## Mus musculus Grk4, G protein-coupled receptor kinase 4 [O70291]

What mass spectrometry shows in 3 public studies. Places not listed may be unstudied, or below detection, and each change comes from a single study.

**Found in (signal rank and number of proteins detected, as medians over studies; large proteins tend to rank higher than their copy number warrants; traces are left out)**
• lung adenocarcinoma cells	#3000 of 5500 (1 study)
• kidney glomerulus	#5900 of 8800 (1 study)

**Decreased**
• activated vs naive — primary B cells from mouse lymph nodes — quantified only in Naive (n=3)
• anti-IgM + IL-4 (40 h) vs naive — B cells purified from lymph nodes of adult C57BL/6 mice — 13× (n=3)